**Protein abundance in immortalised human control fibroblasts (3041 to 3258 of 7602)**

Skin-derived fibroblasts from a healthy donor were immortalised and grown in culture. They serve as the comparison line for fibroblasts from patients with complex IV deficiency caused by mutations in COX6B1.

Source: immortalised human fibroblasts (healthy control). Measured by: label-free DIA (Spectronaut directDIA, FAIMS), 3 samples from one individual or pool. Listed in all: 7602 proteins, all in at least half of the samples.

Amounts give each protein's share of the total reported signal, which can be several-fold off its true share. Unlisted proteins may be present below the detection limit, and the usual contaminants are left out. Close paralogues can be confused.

| rank | gene name | accession | protein | share (ppm) |
| --- | --- | --- | --- | --- |
| 3041 | UBE2J1 | Q9Y385 | Ubiquitin-conjugating enzyme E2 J1 | 28 |
| 3042 | ECHDC1 | Q9NTX5 | Ethylmalonyl-CoA decarboxylase | 28 |
| 3043 | QDPR | P09417 | Dihydropteridine reductase | 28 |
| 3044 | PPIC | P45877 | Peptidyl-prolyl cis-trans isomerase C | 28 |
| 3045 | MSRB3 | Q8IXL7 | Methionine-R-sulfoxide reductase B3 | 28 |
| 3046 | VKORC1L1 | Q8N0U8 | Vitamin K epoxide reductase complex subunit 1-like protein 1 | 27 |
| 3047 | PURA | Q00577 | Transcriptional activator protein Pur-alpha | 27 |
| 3048 | ARL6IP4 | Q66PJ3 | ADP-ribosylation factor-like protein 6-interacting protein 4 | 27 |
| 3049 | ASCC3 | Q8N3C0 | Activating signal cointegrator 1 complex subunit 3 | 27 |
| 3050 | SNIP1 | Q8TAD8 | Smad nuclear-interacting protein 1 | 27 |
| 3051 | BRD2 | P25440 | Bromodomain-containing protein 2 | 27 |
| 3052 | CBR3 | O75828 | Carbonyl reductase [NADPH] 3 | 27 |
| 3053 | SNX5 | Q9Y5X3 | Sorting nexin-5 | 27 |
| 3054 | BST2 | Q10589 | Bone marrow stromal antigen 2 | 27 |
| 3055 | SPART | Q8N0X7 | Spartin | 27 |
| 3056 | FAR1 | Q8WVX9 | Fatty acyl-CoA reductase 1 | 27 |
| 3057 | SMPD1 | P17405 | Sphingomyelin phosphodiesterase | 27 |
| 3058 | RAB29 | O14966 | Ras-related protein Rab-7L1 | 27 |
| 3059 | SLC4A2 | P04920 | Anion exchange protein 2 | 27 |
| 3060 | TELO2 | Q9Y4R8 | Telomere length regulation protein TEL2 homolog | 27 |
| 3061 | RPL22L1 | Q6P5R6 | Ribosomal protein eL22-like | 27 |
| 3062 | SYNE3 | Q6ZMZ3 | Nesprin-3 | 27 |
| 3063 | DHX36 | Q9H2U1 | ATP-dependent DNA/RNA helicase DHX36 | 27 |
| 3064 | PHLDA2 | Q53GA4 | Pleckstrin homology-like domain family A member 2 | 27 |
| 3065 | TMEM106B | Q9NUM4 | Transmembrane protein 106B | 27 |
| 3066 | ESD | P10768 | S-formylglutathione hydrolase | 27 |
| 3067 | FCF1 | Q9Y324 | rRNA-processing protein FCF1 homolog | 27 |
| 3068 | GLCE | O94923 | D-glucuronyl C5-epimerase | 27 |
| 3069 | PPWD1 | Q96BP3 | Peptidylprolyl isomerase domain and WD repeat-containing protein 1 | 27 |
| 3070 | SLC25A36 | Q96CQ1 | Solute carrier family 25 member 36 | 27 |
| 3071 | XPO5 | Q9HAV4 | Exportin-5 | 27 |
| 3072 | KIDINS220 | Q9ULH0 | Kinase D-interacting substrate of 220 kDa | 27 |
| 3073 | MYO1E | Q12965 | Unconventional myosin-Ie | 27 |
| 3074 | RAD18 | Q9NS91 | E3 ubiquitin-protein ligase RAD18 | 27 |
| 3075 | HARS2 | P49590 | Histidine--tRNA ligase, mitochondrial | 27 |
| 3076 | NCK1 | P16333 | SH2/SH3 adapter protein NCK1 | 27 |
| 3077 | THUMPD1 | Q9NXG2 | THUMP domain-containing protein 1 | 27 |
| 3078 | JMJD6 | Q6NYC1 | Bifunctional arginine demethylase and lysyl-hydroxylase JMJD6 | 27 |
| 3079 | CDK13 | Q14004 | Cyclin-dependent kinase 13 | 27 |
| 3080 | BLMH | Q13867 | Bleomycin hydrolase | 27 |
| 3081 | THOP1 | P52888 | Thimet oligopeptidase | 27 |
| 3082 | SORBS3 | O60504 | Vinexin | 27 |
| 3083 | DOLPP1 | Q86YN1 | Dolichyldiphosphatase 1 | 27 |
| 3084 | TOR4A | Q9NXH8 | Torsin-4A | 27 |
| 3085 | WBP2 | Q969T9 | WW domain-binding protein 2 | 27 |
| 3086 | LRCH3 | Q96II8 | DISP complex protein LRCH3 | 27 |
| 3087 | RARS2 | Q5T160 | Probable arginine--tRNA ligase, mitochondrial | 27 |
| 3088 | RPS6KA3 | P51812 | Ribosomal protein S6 kinase alpha-3 | 27 |
| 3089 | SLC12A9 | Q9BXP2 | Solute carrier family 12 member 9 | 27 |
| 3090 | ASNS | P08243 | Asparagine synthetase [glutamine-hydrolyzing] | 27 |
| 3091 | HBS1L | Q9Y450 | HBS1-like protein | 27 |
| 3092 | SNTB1 | Q13884 | Beta-1-syntrophin | 27 |
| 3093 | ARL3 | P36405 | ADP-ribosylation factor-like protein 3 | 27 |
| 3094 | ARL6IP6 | Q8N6S5 | ADP-ribosylation factor-like protein 6-interacting protein 6 | 27 |
| 3095 | ZNRD2 | O60232 | Protein ZNRD2 | 26 |
| 3096 | RETSAT | Q6NUM9 | All-trans-retinol 13,14-reductase | 26 |
| 3097 | CD2AP | Q9Y5K6 | CD2-associated protein | 26 |
| 3098 | SRBD1 | Q8N5C6 | S1 RNA-binding domain-containing protein 1 | 26 |
| 3099 | ARID1B | Q8NFD5 | AT-rich interactive domain-containing protein 1B | 26 |
| 3100 | PCYT1A | P49585 | Choline-phosphate cytidylyltransferase A | 26 |
| 3101 | DKK3 | Q9UBP4 | Dickkopf-related protein 3 | 26 |
| 3102 | YKT6 | O15498 | Synaptobrevin homolog YKT6 | 26 |
| 3103 | DLG5 | Q8TDM6 | Disks large homolog 5 | 26 |
| 3104 | TTLL12 | Q14166 | Tubulin--tyrosine ligase-like protein 12 | 26 |
| 3105 | CUX1 | P39880 | Homeobox protein cut-like 1 | 26 |
| 3106 | CDYL | Q9Y232 | Chromodomain Y-like protein | 26 |
| 3107 | ABCB10 | Q9NRK6 | ATP-binding cassette sub-family B member 10, mitochondrial | 26 |
| 3108 | TRABD | Q9H4I3 | TraB domain-containing protein | 26 |
| 3109 | GLMP | Q8WWB7 | Glycosylated lysosomal membrane protein | 26 |
| 3110 | PCBD1 | P61457 | Pterin-4-alpha-carbinolamine dehydratase | 26 |
| 3111 | PLA2G15 | Q8NCC3 | Lysosomal phospholipase A and acyltransferase | 26 |
| 3112 | MECP2 | P51608 | Methyl-CpG-binding protein 2 | 26 |
| 3113 | TCAF1 | Q9Y4C2 | TRPM8 channel-associated factor 1 | 26 |
| 3114 | CHMP2B | Q9UQN3 | Charged multivesicular body protein 2b | 26 |
| 3115 | NUCKS1 | Q9H1E3 | Nuclear ubiquitous casein and cyclin-dependent kinase substrate 1 | 26 |
| 3116 | RAB4A | P20338 | Ras-related protein Rab-4A | 26 |
| 3117 | OSBPL11 | Q9BXB4 | Oxysterol-binding protein-related protein 11 | 26 |
| 3118 | ERAP2 | Q6P179 | Endoplasmic reticulum aminopeptidase 2 | 26 |
| 3119 | SUGP1 | Q8IWZ8 | SURP and G-patch domain-containing protein 1 | 26 |
| 3120 | STX6 | O43752 | Syntaxin-6 | 26 |
| 3121 | MDN1 | Q9NU22 | Midasin | 26 |
| 3122 | ARVCF | O00192 | Splicing regulator ARVCF | 26 |
| 3123 | ANAPC1 | Q9H1A4 | Anaphase-promoting complex subunit 1 | 26 |
| 3124 | RETREG3 | Q86VR2 | Reticulophagy regulator 3 | 26 |
| 3125 | OPTN | Q96CV9 | Optineurin | 26 |
| 3126 | SAP130 | Q9H0E3 | Histone deacetylase complex subunit SAP130 | 26 |
| 3127 | IPO8 | O15397 | Importin-8 | 26 |
| 3128 | PHF3 | Q92576 | PHD finger protein 3 | 26 |
| 3129 | FMNL2 | Q96PY5 | Formin-like protein 2 | 26 |
| 3130 | PTPRG | P23470 | Receptor-type tyrosine-protein phosphatase gamma | 26 |
| 3131 | MED20 | Q9H944 | Mediator of RNA polymerase II transcription subunit 20 | 26 |
| 3132 | HDGFL3 | Q9Y3E1 | Hepatoma-derived growth factor-related protein 3 | 26 |
| 3133 | IMPA1 | P29218 | Inositol monophosphatase 1 | 26 |
| 3134 | VPS4B | O75351 | Vacuolar protein sorting-associated protein 4B | 26 |
| 3135 | C1GALT1 | Q9NS00 | Glycoprotein-N-acetylgalactosamine 3-beta-galactosyltransferase 1 | 26 |
| 3136 | HEBP1 | Q9NRV9 | Heme-binding protein 1 | 26 |
| 3137 | COL18A1 | A0AAG2UXZ5 | Collagen type XVIII alpha 1 chain | 26 |
| 3138 | MMS19 | Q96T76 | MMS19 nucleotide excision repair protein homolog | 26 |
| 3139 | FUT8 | Q9BYC5 | Alpha-(1,6)-fucosyltransferase | 26 |
| 3140 | AAMP | Q13685 | Angio-associated migratory cell protein | 26 |
| 3141 | NFKB1 | P19838 | Nuclear factor NF-kappa-B p105 subunit | 26 |
| 3142 | MRFAP1 | Q9Y605 | MORF4 family-associated protein 1 | 26 |
| 3143 | ADRM1 | Q16186 | Proteasomal ubiquitin receptor ADRM1 | 26 |
| 3144 | KNTC1 | P50748 | Kinetochore-associated protein 1 | 26 |
| 3145 | CLK2 | P49760 | Dual specificity protein kinase CLK2 | 26 |
| 3146 | SFSWAP | Q12872 | Splicing factor, suppressor of white-apricot homolog | 26 |
| 3147 | PRIM1 | P49642 | DNA primase small subunit | 26 |
| 3148 | CTDSPL2 | Q05D32 | CTD small phosphatase-like protein 2 | 26 |
| 3149 | EXOC1 | Q9NV70 | Exocyst complex component 1 | 26 |
| 3150 | ISCA2 | Q86U28 | Iron-sulfur cluster assembly 2 homolog, mitochondrial | 26 |
| 3151 | LSM1 | O15116 | U6 snRNA-associated Sm-like protein LSm1 | 26 |
| 3152 | EIF2D | P41214 | Eukaryotic translation initiation factor 2D | 26 |
| 3153 | WIZ | O95785 | Protein Wiz | 26 |
| 3154 | DPF2 | Q92785 | Zinc finger protein ubi-d4 | 26 |
| 3155 | ARFGAP3 | Q9NP61 | ADP-ribosylation factor GTPase-activating protein 3 | 25 |
| 3156 | CCDC22 | O60826 | Coiled-coil domain-containing protein 22 | 25 |
| 3157 | PIN4 | Q9Y237 | Peptidyl-prolyl cis-trans isomerase NIMA-interacting 4 | 25 |
| 3158 | KIFC1 | Q9BW19 | Kinesin-like protein KIFC1 | 25 |
| 3159 | ALDH16A1 | Q8IZ83 | Aldehyde dehydrogenase family 16 member A1 | 25 |
| 3160 | NELFCD | Q8IXH7 | Negative elongation factor C/D | 25 |
| 3161 | CDK6 | Q00534 | Cyclin-dependent kinase 6 | 25 |
| 3162 | GTF2H2C | Q6P1K8 | General transcription factor IIH subunit 2-like protein | 25 |
| 3163 | DCPS | Q96C86 | m7GpppX diphosphatase | 25 |
| 3164 | STK3 | Q13188 | Serine/threonine-protein kinase 3 | 25 |
| 3165 | MBOAT2 | Q6ZWT7 | Membrane-bound glycerophospholipid O-acyltransferase 2 | 25 |
| 3166 | MARK2 | Q7KZI7 | Serine/threonine-protein kinase MARK2 | 25 |
| 3167 | FAM32A | Q9Y421 | Protein FAM32A | 25 |
| 3168 | PPIL3 | Q9H2H8 | Peptidyl-prolyl cis-trans isomerase-like 3 | 25 |
| 3169 | ELMOD2 | Q8IZ81 | ELMO domain-containing protein 2 | 25 |
| 3170 | RTF1 | Q92541 | RNA polymerase-associated protein RTF1 homolog | 25 |
| 3171 | MFN1 | Q8IWA4 | Mitofusin-1 | 25 |
| 3172 | DMAP1 | Q9NPF5 | DNA methyltransferase 1-associated protein 1 | 25 |
| 3173 | ARHGAP29 | Q52LW3 | Rho GTPase-activating protein 29 | 25 |
| 3174 | SNX17 | Q15036 | Sorting nexin-17 | 25 |
| 3175 | TRAPPC5 | Q8IUR0 | Trafficking protein particle complex subunit 5 | 25 |
| 3176 | EXT2 | Q93063 | Exostosin-2 | 25 |
| 3177 | SH3PXD2B | A1X283 | SH3 and PX domain-containing protein 2B | 25 |
| 3178 | BACC1 | Q8IXM2 | BPTF-associated chromatin complex component 1 | 25 |
| 3179 | PPP6C | O00743 | Serine/threonine-protein phosphatase 6 catalytic subunit | 25 |
| 3180 | BUD13 | Q9BRD0 | BUD13 homolog | 25 |
| 3181 | CDK5RAP1 | Q96SZ6 | Mitochondrial tRNA methylthiotransferase CDK5RAP1 | 25 |
| 3182 | MAPK14 | Q16539 | Mitogen-activated protein kinase 14 | 25 |
| 3183 | LGMN | Q99538 | Legumain | 25 |
| 3184 | SAP30 | O75446 | Histone deacetylase complex subunit SAP30 | 25 |
| 3185 | RANBP9 | Q96S59 | Ran-binding protein 9 | 25 |
| 3186 | ACAD11 | Q709F0 | Acyl-CoA dehydrogenase family member 11 | 25 |
| 3187 | DHX33 | Q9H6R0 | ATP-dependent RNA helicase DHX33 | 25 |
| 3188 | DGUOK | Q16854 | Deoxyguanosine kinase, mitochondrial | 25 |
| 3189 | ITGA7 | Q13683 | Integrin alpha-7 | 25 |
| 3190 | ITM2C | Q9NQX7 | Integral membrane protein 2C | 25 |
| 3191 | ATXN2 | Q99700 | Ataxin-2 | 25 |
| 3192 | MT-ND1 | P03886 | NADH-ubiquinone oxidoreductase chain 1 | 25 |
| 3193 | GNL1 | P36915 | Guanine nucleotide-binding protein-like 1 | 25 |
| 3194 | IRF2BPL | Q9H1B7 | Probable E3 ubiquitin-protein ligase IRF2BPL | 25 |
| 3195 | ABHD11 | Q8NFV4 | sn-1-specific diacylglycerol lipase ABHD11 | 25 |
| 3196 | KAT6B | Q8WYB5 | Histone acetyltransferase KAT6B | 25 |
| 3197 | MRPS14 | O60783 | Small ribosomal subunit protein uS14m | 25 |
| 3198 | CDCP1 | Q9H5V8 | CUB domain-containing protein 1 | 25 |
| 3199 | BPNT1 | O95861 | 3'(2'),5'-bisphosphate nucleotidase 1 | 25 |
| 3200 | DHRS7B | Q6IAN0 | Dehydrogenase/reductase SDR family member 7B | 25 |
| 3201 | B3GLCT | Q6Y288 | Beta-1,3-glucosyltransferase | 25 |
| 3202 | SQLE | Q14534 | Squalene monooxygenase | 25 |
| 3203 | HOOK3 | Q86VS8 | Protein Hook homolog 3 | 25 |
| 3204 | STX7 | O15400 | Syntaxin-7 | 25 |
| 3205 | ELMO2 | Q96JJ3 | Engulfment and cell motility protein 2 | 25 |
| 3206 | COPG2 | Q9UBF2 | Coatomer subunit gamma-2 | 25 |
| 3207 | DCUN1D5 | Q9BTE7 | DCN1-like protein 5 | 25 |
| 3208 | HEXIM1 | O94992 | Protein HEXIM1 | 25 |
| 3209 | OSTF1 | Q92882 | Osteoclast-stimulating factor 1 | 25 |
| 3210 | UBE3A | Q05086 | Ubiquitin-protein ligase E3A | 25 |
| 3211 | TOM1 | O60784 | Target of Myb1 membrane trafficking protein | 25 |
| 3212 | XPNPEP3 | Q9NQH7 | Xaa-Pro aminopeptidase 3 | 25 |
| 3213 | FOXRED1 | Q96CU9 | FAD-dependent oxidoreductase domain-containing protein 1 | 25 |
| 3214 | UBE3C | Q15386 | Ubiquitin-protein ligase E3C | 25 |
| 3215 | YEATS4 | O95619 | YEATS domain-containing protein 4 | 25 |
| 3216 | PGP | A6NDG6 | Glycerol-3-phosphate phosphatase | 25 |
| 3217 | VEZF1 | Q14119 | Vascular endothelial zinc finger 1 | 25 |
| 3218 | XPOT | O43592 | Exportin-T | 25 |
| 3219 | MARCHF5 | Q9NX47 | E3 ubiquitin-protein ligase MARCHF5 | 25 |
| 3220 | FNBP4 | Q8N3X1 | Formin-binding protein 4 | 24 |
| 3221 | PRKCI | P41743 | Protein kinase C iota type | 24 |
| 3222 | AFDN | P55196 | Afadin | 24 |
| 3223 | CTTNBP2NL | Q9P2B4 | CTTNBP2 N-terminal-like protein | 24 |
| 3224 | TAOK3 | Q9H2K8 | Serine/threonine-protein kinase TAO3 | 24 |
| 3225 | HPSE | Q9Y251 | Heparanase | 24 |
| 3226 | TNPO2 | O14787 | Transportin-2 | 24 |
| 3227 | TIMM29 | Q9BSF4 | Mitochondrial import inner membrane translocase subunit Tim29 | 24 |
| 3228 | CWF19L1 | Q69YN2 | CWF19-like protein 1 | 24 |
| 3229 | MEAF6 | Q9HAF1 | Chromatin modification-related protein MEAF6 | 24 |
| 3230 | AFF4 | Q9UHB7 | AF4/FMR2 family member 4 | 24 |
| 3231 | RAB3GAP1 | Q15042 | Rab3 GTPase-activating protein catalytic subunit | 24 |
| 3232 | DHX38 | Q92620 | Pre-mRNA-splicing factor ATP-dependent RNA helicase PRP16 | 24 |
| 3233 | MTPN | P58546 | Myotrophin | 24 |
| 3234 | CCDC137 | Q6PK04 | Coiled-coil domain-containing protein 137 | 24 |
| 3235 | TSNAX | Q99598 | Translin-associated protein X | 24 |
| 3236 | PSMB10 | P40306 | Proteasome subunit beta type-10 | 24 |
| 3237 | GLUL | P15104 | Glutamine synthetase | 24 |
| 3238 | SNX4 | O95219 | Sorting nexin-4 | 24 |
| 3239 | USP11 | P51784 | Ubiquitin carboxyl-terminal hydrolase 11 | 24 |
| 3240 | LRRC57 | Q8N9N7 | Leucine-rich repeat-containing protein 57 | 24 |
| 3241 | RAB33B | Q9H082 | Ras-related protein Rab-33B | 24 |
| 3242 | ATOX1 | O00244 | Copper transport protein ATOX1 | 24 |
| 3243 | ITPRIP | Q8IWB1 | Inositol 1,4,5-trisphosphate receptor-interacting protein | 24 |
| 3244 | ITGA6 | P23229 | Integrin alpha-6 | 24 |
| 3245 | OGA | O60502 | Protein O-GlcNAcase | 24 |
| 3246 | LANCL2 | Q9NS86 | LanC-like protein 2 | 24 |
| 3247 | VPS50 | Q96JG6 | Syndetin | 24 |
| 3248 | SELENOT | P62341 | Thioredoxin reductase-like selenoprotein T | 24 |
| 3249 | SEMA7A | O75326 | Semaphorin-7A | 24 |
| 3250 | IFI35 | P80217 | Interferon-induced 35 kDa protein | 24 |
| 3251 | BRD8 | Q9H0E9 | Bromodomain-containing protein 8 | 24 |
| 3252 | PGM2 | Q96G03 | Phosphopentomutase | 24 |
| 3253 | SPRYD7 | Q5W111 | SPRY domain-containing protein 7 | 24 |
| 3254 | VTI1A | Q96AJ9 | Vesicle transport through interaction with t-SNAREs homolog 1A | 24 |
| 3255 | TRPV2 | Q9Y5S1 | Transient receptor potential cation channel subfamily V member 2 | 24 |
| 3256 | ULBP2 | Q9BZM5 | UL16-binding protein 2 | 24 |
| 3257 | CHD3 | Q12873 | Chromodomain-helicase-DNA-binding protein 3 | 24 |
| 3258 | CLASP1 | Q7Z460 | CLIP-associating protein 1 | 24 |